Homo sapiens EDF1 (Endothelial differentiation-related factor 1) [O60869] (entries 1 to 244 of 976)

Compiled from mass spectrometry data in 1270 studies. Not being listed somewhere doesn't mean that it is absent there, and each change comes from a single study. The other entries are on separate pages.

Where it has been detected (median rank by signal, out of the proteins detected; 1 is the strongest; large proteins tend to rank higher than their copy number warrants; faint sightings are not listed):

- chorionic villus [#64 of 680 (1 study)]
- KM12C cells [#270 of 6800 (1 study)]
- double-positive cells [#260 of 5800 (1 study)]
- HEK293A cells [#230 of 4400 (1 study)]
- neurons [#270 of 5800 (1 study)]
- telencephalic organoids [#310 of 5900 (1 study)]
- Merkel cell carcinoma xenograft tumor (Homo sapiens with Mus musculus) [#440 of 11000 (1 study)]
- HEL cells [#320 of 5500 (1 study)]
- BLM cells [#400 of 7700 (1 study)]
- A549-ACE2 cells (Homo sapiens with Severe acute respiratory syndrome-related coronavirus) [#360 of 5700 (1 study)]
- SK-MEL-147 cells [#440 of 8000 (1 study)]
- MCF7-TR cells [#180 of 1300 (1 study)]
- LNCaP AI cells [#400 of 6700 (1 study)]
- pericytes (Homo sapiens with Human immunodeficiency virus 1 with Severe acute respiratory syndrome coronavirus 2) [#400 of 6500 (1 study)]
- KM12SM cells [#420 of 6700 (1 study)]
- NCI-H1975 cells [#460 of 7900 (1 study)]
- pericytes (Homo sapiens with Severe acute respiratory syndrome coronavirus 2) [#420 of 6500 (1 study)]
- NT2 cells [#410 of 6100 (2 studies, 320 to 500)]
- AGS cells [#400 of 5300 (3 studies, 390 to 760)]
- trophectoderm-like cells [#510 of 8600 (1 study)]
- 1BR3-hTERT cells [#480 of 7400 (1 study)]
- HFE145 cells [#280 of 2400 (1 study)]
- SEM cells [#530 of 8100 (1 study)]
- leukemic stem/progenitor cells [#540 of 7800 (1 study)]
- BeWo b30 cells [#390 of 4000 (1 study)]
- CHME3 cells [#380 of 3800 (1 study)]
- brain endothelial cells [#570 of 8500 (1 study)]
- 293T cells (Homo sapiens with Severe acute respiratory syndrome coronavirus 2) [#540 of 7600 (1 study)]
- mobilized peripheral blood CD34+ cells [#570 of 8300 (1 study)]
- embryoid bodies [#540 of 7200 (1 study)]
- LX-2 cells [#550 of 7300 (2 studies, 300 to 790)]
- MDA-MB-436 cells [#260 of 1600 (1 study)]
- hESC-derived organoids [#550 of 7200 (1 study)]
- neural progenitor cells [#500 of 5700 (5 studies, 280 to 1300)]
- kidney endothelial cells [#600 of 8500 (1 study)]
- QBI-293 cells [#550 of 7000 (1 study)]
- melanoma tumor [#350 of 2700 (1 study)]
- SNU-423 cells [#540 of 6600 (1 study)]
- tumor [#530 of 6200 (1 study)]
- T-ALL cells [#580 of 7500 (1 study)]
- Flp-In 293 cells [#600 of 7700 (1 study)]
- EBC-1 cells [#480 of 5000 (2 studies, 290 to 680)]
- CD8+ CAR-T cells [#560 of 6400 (1 study)]
- liver endothelial cells [#650 of 8400 (1 study)]
- NCI-H23 cells [#530 of 5400 (2 studies, 470 to 580)]
- MFM223 and MDA-MB-231 cells [#600 of 6900 (1 study)]
- luminal progenitor cells [#550 of 5800 (1 study)]
- lung endothelial cells [#670 of 8500 (1 study)]
- OCI cells [#390 of 2900 (1 study)]
- endothelial colony forming cells [#670 of 8300 (1 study)]
- blood outgrowth endothelial cells [#680 of 8300 (1 study)]
- GSC456 glioblastoma stem cells [#620 of 7000 (1 study)]
- hematopoietic stem cells [#440 of 3500 (1 study)]
- VCaP cells [#610 of 6300 (2 studies, 230 to 980)]
- AC16 cells [#620 of 6500 (2 studies, 440 to 800)]
- A549-ACE2 cells [#590 of 5700 (3 studies, 380 to 690)]
- blastocyst [#600 of 5800 (1 study)]
- prostate cancer organoids [#680 of 7100 (1 study)]
- iPSC-derived midbrain progenitor cells [#660 of 6700 (1 study)]
- intermediate monocytes [#520 of 4100 (1 study)]
- induced pluripotent stem cells [#700 of 7000 (20 studies, middle half 530 to 1200)]
- VL-17A cells [#660 of 6100 (1 study)]
- MKN45 cells [#420 of 2400 (1 study)]
- HEK293 Flp-In cells [#780 of 8400 (1 study)]
- SD-1 cells [#640 of 5700 (1 study)]
- HCC1937 cells [#540 of 4100 (1 study)]
- pericytes [#690 of 6500 (1 study)]
- SU-DIPGXIII cells [#440 of 2600 (1 study)]
- H460 cells [#600 of 4800 (2 studies, 500 to 700)]
- ACH-3P cells [#440 of 2600 (1 study)]
- U1 cells (Homo sapiens with Human immunodeficiency virus 1) [#700 of 6400 (1 study)]
- MM6 cells [#680 of 5900 (1 study)]
- pluripotent stem cells [#670 of 5600 (1 study)]
- iPSC-derived myoblasts [#670 of 5700 (1 study)]
- TIG-3 cells [#730 of 6700 (1 study)]
- Jurkat cells [#690 of 5900 (18 studies, middle half 520 to 1100)]
- medulloblastoma tumor [#820 of 8300 (1 study)]
- B cells [#480 of 2900 (3 studies, 390 to 680)]
- triple-negative breast cancer cells [#430 of 2300 (1 study)]
- UT-7 cells [#700 of 5900 (1 study)]
- KM12L4a cells [#680 of 5600 (1 study)]
- aortic endothelial cells [#720 of 6100 (2 studies, 720 to 730)]
- cardiac endothelial cells [#850 of 8400 (1 study)]
- RS4;11 cells [#710 of 5800 (1 study)]
- HMEC-1 cells [#540 of 3300 (1 study)]
- A549-ACE2 cells (Homo sapiens with Severe acute respiratory syndrome coronavirus 2) [#710 of 5700 (3 studies, 370 to 790)]
- AML cells [#710 of 5700 (2 studies, 600 to 810)]
- A431 cells [#740 of 6200 (4 studies, 500 to 900)]
- HUVEC [#750 of 6300 (6 studies, 460 to 2200)]
- GP2d cells [#750 of 6200 (1 study)]
- neural stem cells [#870 of 8400 (2 studies, 670 to 1100)]
- SNU-C5 cells [#850 of 8000 (1 study)]
- RKO cells [#690 of 5200 (9 studies, middle half 470 to 1000)]
- embryonic stem cells [#810 of 7100 (6 studies, 230 to 1700)]
- spleen [#550 of 3200 (1 study)]
- RPMI-8226 cells [#680 of 4900 (3 studies, 360 to 710)]
- IGROV1 cells [#700 of 5200 (1 study)]
- microglia [#830 of 7200 (1 study)]
- ChiPS4 cells [#610 of 3900 (1 study)]
- cultured cancer cells [#900 of 8300 (1 study)]
- lymphoma cell lines [#940 of 9100 (1 study)]
- Mono-Mac-6 cells [#770 of 6000 (1 study)]
- SNU-C5 cells (Homo sapiens with Escherichia coli) [#950 of 9100 (1 study)]
- B-ALL cells [#430 of 1800 (1 study)]
- uterine fluid [#500 of 2400 (1 study)]
- inner foreskin [#250 of 580 (1 study)]
- limbal epithelial stem cells [#660 of 4100 (1 study)]
- cholangiocytes [#900 of 7500 (1 study)]
- BEAS-2B cells [#750 of 5100 (2 studies, 440 to 1100)]
- ventricular zone [#530 of 2600 (1 study)]
- HFFF2 cells [#860 of 6700 (1 study)]
- cancer cell lines [#880 of 6900 (2 studies, 340 to 1400)]
- pancreatic neuroendocrine neoplasm [#890 of 7000 (1 study)]
- KG-1a cells [#820 of 6000 (1 study)]
- kidney tubular epithelial cells [#1000 of 9200 (1 study)]
- coronary artery endothelial cells [#730 of 4700 (3 studies, 660 to 1300)]
- HCT-15 cells [#820 of 5900 (2 studies, 290 to 1400)]
- HFFF2 cells (Homo sapiens with Human betaherpesvirus 5) [#890 of 6800 (1 study)]
- HT-29 cells [#920 of 7100 (6 studies, 320 to 1400)]
- outer foreskin [#270 of 600 (1 study)]
- OKF6/TERT1 cells [#700 of 4100 (1 study)]
- AMO-1 cells [#680 of 3900 (2 studies, 500 to 860)]
- hTERT RPE-1 cells [#920 of 7100 (3 studies, 910 to 1100)]
- brain organoids (Homo sapiens with Oropouche virus) [#790 of 5200 (1 study)]
- OPM-2 cells [#990 of 8100 (1 study)]
- oral squamous cell carcinoma [#740 of 4600 (1 study)]
- prostate cancer cells [#930 of 7100 (3 studies, 420 to 2100)]
- HMC3 cells [#990 of 8100 (2 studies, 950 to 1000)]
- germinal vesicle oocytes [#860 of 6000 (1 study)]
- iPSC-derived midbrain dopaminergic neurons [#920 of 6800 (2 studies, 590 to 1200)]
- HAP1 cells [#940 of 7100 (11 studies, middle half 750 to 1300)]
- HEK293 cells [#820 of 5400 (51 studies, middle half 510 to 1000)]
- frontal lobe [#610 of 3000 (1 study)]
- iPSC-derived cardiomyocyte differentiation culture [#740 of 4400 (1 study)]
- MM.1S cells [#840 of 5600 (8 studies, middle half 740 to 1100)]
- Huh7 cells (Homo sapiens with SARS coronavirus) [#900 of 6500 (1 study)]
- T-REx-293 cells [#950 of 7100 (2 studies, 910 to 980)]
- kidney organoids [#700 of 3800 (2 studies, 650 to 760)]
- PLB-985 cells [#870 of 5900 (1 study)]
- Expi293F cells [#660 of 3400 (1 study)]
- Huh7 xenograft tumor (Homo sapiens with Mus musculus) [#760 of 4400 (1 study)]
- HUVEC-CS cells [#880 of 5900 (1 study)]
- HLE-B3 cells [#780 of 4600 (1 study)]
- WPMY-1 cells [#640 of 3100 (1 study)]
- gastric cancer cell lines [#990 of 7500 (1 study)]
- SET-2 cells [#880 of 5900 (1 study)]
- A1847 cells [#760 of 4400 (1 study)]
- PANC-1 and stellate cell co-culture [#540 of 2200 (1 study)]
- SW480 cells [#920 of 6500 (9 studies, middle half 630 to 1200)]
- SK-N-BE(2) cells [#930 of 6600 (2 studies, 320 to 1500)]
- T2 cells [#790 of 4700 (1 study)]
- OVCAR-8 cells [#900 of 6000 (3 studies, 480 to 1500)]
- Huh7 cells [#970 of 7000 (12 studies, middle half 690 to 1500)]
- HK-2 cells (Homo sapiens with Severe acute respiratory syndrome coronavirus 2) [#760 of 4300 (1 study)]
- mammary xenograft tumor (Homo sapiens with Mus musculus) [#1000 of 8100 (1 study)]
- BT-20 cells [#900 of 6000 (2 studies, 550 to 1300)]
- dermal microvascular endothelial cells [#950 of 6700 (2 studies, 320 to 1600)]
- HEK293T cells [#830 of 5100 (44 studies, middle half 560 to 1300)]
- esophagus [#800 of 4600 (4 studies, 620 to 1100)]
- intrahepatic cholangiocarcinoma cell lines [#600 of 2700 (1 study)]
- Huh-7 Lunet cells [#610 of 2700 (1 study)]
- OECM-1 cells [#960 of 6700 (1 study)]
- MOLM-13 cells [#1000 of 7600 (2 studies, 790 to 1300)]
- NIH:OVCAR-3 cells [#830 of 4900 (1 study)]
- exocrine pancreas [#900 of 5800 (2 studies, 610 to 1200)]
- A2780 cells [#920 of 6100 (4 studies, 600 to 1100)]
- stem cell-derived islets [#820 of 4700 (1 study)]
- U937 cells [#880 of 5400 (6 studies, 510 to 1400)]
- H1688 cells [#560 of 2200 (1 study)]
- SK-N-BE(2)-C cells [#820 of 4700 (1 study)]
- Panc-1 cells [#900 of 5600 (8 studies, middle half 690 to 1000)]
- SIG-M5 cells [#920 of 5800 (1 study)]
- ovarian tumor [#1000 of 7300 (3 studies, 630 to 2300)]
- SKOV3-IP1 cells [#970 of 6300 (1 study)]
- EOL-1 cells [#930 of 5900 (1 study)]
- H9 embryonic stem cells [#820 of 4600 (1 study)]
- MCF-7 cells [#830 of 4600 (30 studies, middle half 550 to 1100)]
- NUGC-4 cells [#590 of 2300 (1 study)]
- SH-SY5Y cells [#1000 of 7100 (15 studies, middle half 740 to 1500)]
- pancreatic tumor [#1100 of 8200 (2 studies, 630 to 1600)]
- RD cells [#1100 of 7700 (2 studies, 770 to 1400)]
- SK-BR-3 cells [#930 of 5600 (3 studies, 400 to 1300)]
- cortical plate [#630 of 2600 (1 study)]
- HT-1080 cells [#880 of 5000 (5 studies, 630 to 3400)]
- KMS-34 cells [#850 of 4700 (1 study)]
- epidermis of skin equivalent [#750 of 3700 (1 study)]
- bronchial epithelial cells (Homo sapiens with Severe acute respiratory syndrome-related coronavirus) [#920 of 5400 (1 study)]
- NBL-S cells [#780 of 3900 (1 study)]
- LS174T cells [#860 of 4700 (2 studies, 640 to 1100)]
- bronchial epithelial cells (Homo sapiens with Severe acute respiratory syndrome coronavirus 2) [#920 of 5400 (1 study)]
- KG-1 cells [#970 of 6000 (1 study)]
- MDA-MB-231 cells [#860 of 4700 (35 studies, middle half 640 to 1100)]
- OCI-AML5 cells [#960 of 5900 (1 study)]
- HEL92.1.7 cells [#960 of 5800 (1 study)]
- THP-1 cells [#890 of 5000 (16 studies, middle half 650 to 1200)]
- HMy2.C1R cells [#1100 of 7700 (1 study)]
- ES-2 cells [#880 of 4800 (1 study)]
- Huh7 cells (Homo sapiens with Severe acute respiratory syndrome coronavirus 2) [#970 of 5900 (2 studies, 880 to 1100)]
- ovarian clear cell carcinoma cells [#990 of 6100 (1 study)]
- keratinocytes [#810 of 4100 (6 studies, 600 to 1800)]
- iPSC-derived dopaminergic neurons [#1200 of 8800 (1 study)]
- pancreatic cancer cells [#1100 of 7000 (2 studies, 900 to 1200)]
- LPS141 cells [#1000 of 6600 (1 study)]
- MV4-11 cells [#1000 of 6300 (6 studies, 390 to 1900)]
- Ramos cells [#860 of 4500 (5 studies, 530 to 1300)]
- H1299 cells [#1100 of 7300 (3 studies, 950 to 1100)]
- LUHMES cells [#880 of 4700 (2 studies, 740 to 1000)]
- Flp-In T-REx 293 cells [#1200 of 8300 (1 study)]
- SUM159PT cells [#970 of 5600 (5 studies, 650 to 990)]
- H1975 cells [#720 of 3000 (1 study)]
- SiHa cells (Homo sapiens with Human papillomavirus type 16) [#820 of 3900 (1 study)]
- liver sinusoidal endothelial cells [#1100 of 6800 (1 study)]
- imBMEP-A cells [#780 of 3500 (1 study)]
- RPTEC/TERT1 cells [#760 of 3300 (2 studies, 520 to 1000)]
- pelvis bone marrow [#970 of 5500 (1 study)]
- NLF cells [#790 of 3600 (1 study)]
- MDA-MB-231-LM2 cells [#990 of 5600 (1 study)]
- Hep3B2.1-7 cells [#1100 of 6600 (1 study)]
- HFF-1 cells (Homo sapiens with Monkeypox virus) [#730 of 3000 (1 study)]
- HD-MB03 cells [#870 of 4300 (2 studies, 390 to 1400)]
- A549 cells [#1000 of 6200 (30 studies, middle half 750 to 1400)]
- MEL202 R625G-DEG cells [#1200 of 7900 (1 study)]
- RC-K8 cells [#1200 of 7800 (1 study)]
- melanoma [#1100 of 7300 (3 studies, 1000 to 2400)]
- H4 neuroglioma cells [#790 of 3500 (1 study)]
- OVSAHO cells [#950 of 5000 (1 study)]
- CD34+ hematopoietic stem/progenitor cells [#1100 of 7000 (1 study)]
- BE(2)-C cells [#990 of 5400 (2 studies, 940 to 1000)]
- OV81.2 cells [#1100 of 7200 (1 study)]
- iPSC-derived neurons [#1100 of 6800 (6 studies, 480 to 1900)]
- astrocytes (Homo sapiens with Severe acute respiratory syndrome coronavirus 2) [#1000 of 5600 (1 study)]
- K562 cells [#1100 of 6000 (22 studies, middle half 600 to 1400)]
- 143B cells [#920 of 4500 (1 study)]
- JeKo-1 cells [#1000 of 5500 (1 study)]
- mesenchymal stem cells [#1100 of 6300 (3 studies, 1000 to 1600)]
- OVCAR-3 cells [#1200 of 7300 (3 studies, 700 to 2200)]
- T47D cells [#970 of 4800 (7 studies, 320 to 2400)]
- HK-2 cells [#950 of 4600 (2 studies, 480 to 1400)]
- 293T cells [#1000 of 5400 (2 studies, 580 to 1500)]
- T cells [#870 of 3700 (7 studies, 690 to 1300)]
- patient-derived glioblastoma cells [#910 of 4100 (1 study)]
- T24 cells [#940 of 4400 (4 studies, 54 to 2400)]
- iPSC-derived neuronal cells [#1200 of 7600 (1 study)]
- fibroblasts [#1200 of 6800 (5 studies, 870 to 1800)]